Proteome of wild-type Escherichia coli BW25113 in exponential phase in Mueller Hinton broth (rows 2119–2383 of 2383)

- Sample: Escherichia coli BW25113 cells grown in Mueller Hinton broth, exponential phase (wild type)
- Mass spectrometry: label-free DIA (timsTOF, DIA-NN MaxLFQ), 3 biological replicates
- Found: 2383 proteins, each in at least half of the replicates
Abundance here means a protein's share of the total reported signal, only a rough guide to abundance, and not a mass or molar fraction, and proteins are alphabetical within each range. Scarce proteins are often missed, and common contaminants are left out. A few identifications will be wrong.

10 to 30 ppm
aes (Acetyl esterase); aidB (Putative acyl-CoA dehydrogenase AidB); argI (Ornithine carbamoyltransferase subunit I); basS (Sensor protein BasS); blc (Outer membrane lipoprotein Blc); cadC (Transcriptional activator CadC); ccmE (Cytochrome c-type biogenesis protein CcmE); creB (Transcriptional regulatory protein CreB); dlgD (2,3-diketo-L-gulonate reductase); flhB (Flagellar biosynthetic protein FlhB); folK (2-amino-4-hydroxy-6-hydroxymethyldihydropteridine pyrophosphokinase); frdC (Fumarate reductase subunit C); glnL (Sensory histidine kinase/phosphatase NtrB); glrR (Transcriptional regulatory protein GlrR); hcxA (Hydroxycarboxylate dehydrogenase A); hdfR (HTH-type transcriptional regulator HdfR); idi (Isopentenyl-diphosphate Delta-isomerase); intF (Prophage integrase IntF); mazF (Endoribonuclease toxin MazF); mdtF (Multidrug resistance protein MdtF); mqsA (Antitoxin MqsA).
pldB (Lysophospholipase L2); psuG (Pseudouridine-5'-phosphate glycosidase); recE (Exodeoxyribonuclease 8); rimK (Ribosomal protein bS6--L-glutamate ligase); tdcD (Propionate kinase); tusD (Sulfurtransferase TusD); yafD (UPF0294 protein YafD); yagH (Putative beta-xylosidase); ybbA (Uncharacterized ABC transporter ATP-binding protein YbbA); yedP (Mannosyl-3-phosphoglycerate phosphatase); yejF (Uncharacterized ABC transporter ATP-binding protein YejF); yfaZ (Outer membrane protein YfaZ); yfcF (Glutathione S-transferase YfcF); yhdP (Intermembrane phospholipid transporter YhdP); yhfK (Uncharacterized protein YhfK); yihM (Uncharacterized protein YihM); yjdI (Uncharacterized protein YjdI); yjjU (Uncharacterized protein YjjU); yqjK (Uncharacterized protein YqjK); yrbL (Uncharacterized protein YrbL).

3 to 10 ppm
aaeR (HTH-type transcriptional activator AaeR); aat (Leucyl/phenylalanyl-tRNA--protein transferase); aceK (Isocitrate dehydrogenase kinase/phosphatase); acpH (Acyl carrier protein phosphodiesterase); acrD (Probable aminoglycoside efflux pump); amiD (N-acetylmuramoyl-L-alanine amidase AmiD); ampE (Protein AmpE); apaG (Protein ApaG); appA (Phytase AppA); appY (HTH-type transcriptional regulator AppY); ariR (Probable two-component-system connector protein AriR); ascG (HTH-type transcriptional regulator AscG); astB (N-succinylarginine dihydrolase).
astD (N-succinylglutamate 5-semialdehyde dehydrogenase); atoS (Signal transduction histidine-protein kinase AtoS); basR (Transcriptional regulatory protein BasR); bcsB (Cyclic di-GMP-binding protein); bioD2 (ATP-dependent dethiobiotin synthetase BioD 2); bsmA (Lipoprotein BsmA); caiD (Carnitinyl-CoA dehydratase); cbpM (Chaperone modulatory protein CbpM); chbA (PTS system N,N'-diacetylchitobiose-specific EIIA component); chiA (Probable bifunctional chitinase/lysozyme); clsC (Cardiolipin synthase C); creC (Sensor protein CreC); csiE (Stationary phase-inducible protein CsiE).
cusR (Transcriptional regulatory protein CusR); cusS (Sensor histidine kinase CusS); cynR (HTH-type transcriptional regulator CynR); dcuR (Transcriptional regulatory protein DcuR); dcuS (Sensor histidine kinase DcuS); dgcQ (Probable diguanylate cyclase DgcQ); dinG (ATP-dependent DNA helicase DinG); dmlR (HTH-type transcriptional regulator DmlR); dmsA (Dimethyl sulfoxide reductase DmsA); dsbE (Thiol:disulfide interchange protein DsbE); dsdC (HTH-type transcriptional regulator DsdC); dsdX (D-serine transporter DsdX); edd (Phosphogluconate dehydratase).
elyC (Envelope biogenesis factor ElyC); entA (2,3-dihydro-2,3-dihydroxybenzoate dehydrogenase); entE (Enterobactin synthase component E); entF (Enterobactin synthase component F); envZ (Sensor histidine kinase EnvZ); etk (Tyrosine-protein kinase etk); fadM (Long-chain acyl-CoA thioesterase FadM); fdnH (Formate dehydrogenase, nitrate-inducible, iron-sulfur subunit); feaR (Transcriptional activator FeaR); fecC (Fe(3+) dicitrate transport system permease protein FecC); fepA (Ferrienterobactin receptor); fhuD (Iron(3+)-hydroxamate-binding protein FhuD); fic (Probable protein adenylyltransferase Fic).
fieF (Cation-efflux pump FieF); frlB (Fructoselysine 6-phosphate deglycase); fsaA (Fructose-6-phosphate aldolase 1); fsaB (Fructose-6-phosphate aldolase 2); fumD (Fumarase D); gcvR (Glycine cleavage system transcriptional repressor); gfcE (Putative polysaccharide export protein GfcE); ggt (Glutathione hydrolase proenzyme); ghxQ (Guanine/hypoxanthine permease GhxQ); glgS (Surface composition regulator); gntK (Thermoresistant gluconokinase); gsiC (Glutathione transport system permease protein GsiC); hemW (Heme chaperone HemW).
hprS (Sensor histidine kinase HprS); hslR (Heat shock protein 15); hyaC (Probable Ni/Fe-hydrogenase 1 B-type cytochrome subunit); hybO (Hydrogenase-2 small chain); hyi (Hydroxypyruvate isomerase); hypD (Hydrogenase maturation factor HypD); hypF (Carbamoyltransferase HypF); intZ (Prophage integrase IntZ); kdpE (KDP operon transcriptional regulatory protein KdpE); kefG (Glutathione-regulated potassium-efflux system ancillary protein KefG); kptA (RNA 2'-phosphotransferase); ldcC (Constitutive lysine decarboxylase); leuD (3-isopropylmalate dehydratase small subunit).
lhgD (L-2-hydroxyglutarate dehydrogenase); lplT (Lysophospholipid transporter LplT); lptM (LPS-assembly lipoprotein LptM); lysR (Transcriptional activator protein LysR); malZ (Maltodextrin glucosidase); mdlA (Multidrug resistance-like ATP-binding protein MdlA); mdtB (Multidrug resistance protein MdtB); melA (Alpha-galactosidase); metAS (Homoserine O-succinyltransferase); metB (Cystathionine gamma-synthase); mhpE (4-hydroxy-2-oxovalerate aldolase); mhpF (Acetaldehyde dehydrogenase); mnaT (L-amino acid N-acyltransferase MnaT).
mobB (Molybdopterin-guanine dinucleotide biosynthesis adapter protein); mpaA (Murein peptide amidase A); mtgA (Biosynthetic peptidoglycan transglycosylase); murP (PTS system N-acetylmuramic acid-specific EIIBC component); murR (HTH-type transcriptional regulator MurR); mutH (DNA mismatch repair protein MutH); nanX (Sialic acid transporter NanX); narI (Respiratory nitrate reductase 1 gamma chain); narK (Nitrate/nitrite antiporter NarK); nei (Endonuclease 8); nemR (HTH-type transcriptional repressor NemR); nikA (Nickel-binding periplasmic protein); nikR (Nickel-responsive regulator).
norR (Anaerobic nitric oxide reductase transcription regulator NorR); nudL (Uncharacterized Nudix hydrolase NudL); pabC (Aminodeoxychorismate lyase); panF (Sodium/pantothenate symporter); pdeA (Probable cyclic di-GMP phosphodiesterase PdeA); pdeL (Cyclic di-GMP phosphodiesterase PdeL); pflD (Probable dehydratase PflD); phoA (Alkaline phosphatase); phoR (Phosphate regulon sensor protein PhoR); plsY (Probable glycerol-3-phosphate acyltransferase); pqqL (Probable zinc protease PqqL); priC (Replication restart protein PriC); prpC (2-methylcitrate synthase).
pspC (Phage shock protein C); pstC (Phosphate transport system permease protein PstC); ptrB (Protease 2); rsmF (Ribosomal RNA small subunit methyltransferase F); sad (Succinate semialdehyde dehydrogenase [NAD(P)+] Sad); sanA (Protein SanA); sdhE (FAD assembly factor SdhE); sgrR (HTH-type transcriptional regulator SgrR); sodC (Superoxide dismutase [Cu-Zn]); soxR (Redox-sensitive transcriptional activator SoxR); tam (Trans-aconitate 2-methyltransferase); tdcG (L-serine dehydratase TdcG); thiD (Hydroxymethylpyrimidine/phosphomethylpyrimidine kinase).
thiM (Hydroxyethylthiazole kinase); tmcA (tRNA(Met) cytidine acetyltransferase TmcA); torA (Trimethylamine-N-oxide reductase 1); torR (TorCAD operon transcriptional regulatory protein TorR); treA (Periplasmic trehalase); trpC (Tryptophan biosynthesis protein TrpCF); trpGD (Bifunctional protein TrpGD); tsuA (Thiosulfate transporter TsuA); ugpC (sn-glycerol-3-phosphate import ATP-binding protein UgpC); uidA (Beta-glucuronidase); ulaB (Ascorbate-specific PTS system EIIB component); ulaD (3-keto-L-gulonate-6-phosphate decarboxylase UlaD); ves (Protein Ves).
wecD (dTDP-fucosamine acetyltransferase); xdhA (Putative xanthine dehydrogenase molybdenum-binding subunit XdhA); xdhB (Putative xanthine dehydrogenase FAD-binding subunit XdhB); xdhC (Putative xanthine dehydrogenase iron-sulfur-binding subunit XdhC); xylB (Xylulose kinase); xylR (Xylose operon regulatory protein); yaeR (Uncharacterized protein YaeR); ybaE (Uncharacterized protein YbaE); ybdF (Uncharacterized protein YbdF); ybdK (Putative glutamate--cysteine ligase 2); ybhF (Probable multidrug ABC transporter ATP-binding protein YbhF); ybhS (Probable multidrug ABC transporter permease YbhS); ybiU (Uncharacterized protein YbiU).
ycfL (Uncharacterized protein YcfL); ychA (UPF0162 protein YchA); yciZ (UPF0509 protein YciZ); ycjW (Uncharacterized HTH-type transcriptional regulator YcjW); ydcJ (2-oxoadipate dioxygenase/decarboxylase); yddE (Uncharacterized isomerase YddE); yddM (Uncharacterized HTH-type transcriptional regulator YddM); ydgD (Uncharacterized serine protease YdgD); ydhS (Uncharacterized protein YdhS); ydjY (Uncharacterized protein YdjY); yeaO (Uncharacterized protein YeaO); yecE (UPF0759 protein YecE); yeeA (Inner membrane protein YeeA).
yegD (Uncharacterized chaperone protein YegD); yegS (Lipid kinase YegS); yegV (Uncharacterized sugar kinase YegV); yejB (Inner membrane ABC transporter permease protein YejB); yfdQ (Uncharacterized protein YfdQ); yfeR (Uncharacterized HTH-type transcriptional regulator YfeR); yfeW (Putative D-alanyl-D-alanine carboxypeptidase); ygeW (Putative carbamoyltransferase YgeW); ygeY (Uncharacterized protein YgeY); ygfA (5-formyltetrahydrofolate cyclo-ligase); ygfX (Inner membrane protein YgfX); ygjH (tRNA-binding protein YgjH); ygjP (UTP pyrophosphatase).
yhaV (Ribonuclease toxin YhaV); yhgE (Uncharacterized protein YhgE); yhhJ (Inner membrane transport permease YhhJ); yiaO (2,3-diketo-L-gulonate-binding periplasmic protein YiaO); yicG (UPF0126 inner membrane protein YicG); yidJ (Uncharacterized sulfatase YidJ); yijO (Uncharacterized HTH-type transcriptional regulator YijO); yjbB (Putative inorganic phosphate export protein YjbB); yjbQ (UPF0047 protein YjbQ); yjhG (D-xylonate dehydratase YjhG); yjjI (Uncharacterized protein YjjI); yneG (Uncharacterized protein YneG); ynfC (UPF0257 lipoprotein YnfC).
ynjB (Protein YnjB); ypeB (Uncharacterized protein YpeB); yphC (Uncharacterized zinc-type alcohol dehydrogenase-like protein YphC); yqiA (Esterase YqiA); yqiB (Uncharacterized protein YqiB); yqjE (Inner membrane protein YqjE); yraR (Putative NAD(P)-binding protein YraR); yrdD (Uncharacterized protein YrdD); ytfE (Iron-sulfur cluster repair protein YtfE); zntB (Zinc transport protein ZntB).

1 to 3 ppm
aroP (Aromatic amino acid transport protein AroP); astA (Arginine N-succinyltransferase); chbF (6-phospho-beta-glucosidase); dhaR (PTS-dependent dihydroxyacetone kinase operon regulatory protein); nrdH (Glutaredoxin-like protein NrdH); potG (Putrescine transport ATP-binding protein PotG); qseB (Transcriptional regulatory protein QseB); ybaT (Inner membrane transport protein YbaT); ybdL (Methionine aminotransferase); ybiX (PKHD-type hydroxylase YbiX); ycaP (UPF0702 transmembrane protein YcaP); yehR (Uncharacterized lipoprotein YehR); yhaL (Uncharacterized protein YhaL); yheU (UPF0270 protein YheU); yigZ (IMPACT family member YigZ); yjjG (Pyrimidine 5'-nucleotidase YjjG); ynaE/ydfK (Uncharacterized protein YnaE); ypfN (UPF0370 protein YpfN).

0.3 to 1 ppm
hybB (Probable Ni/Fe-hydrogenase 2 b-type cytochrome subunit).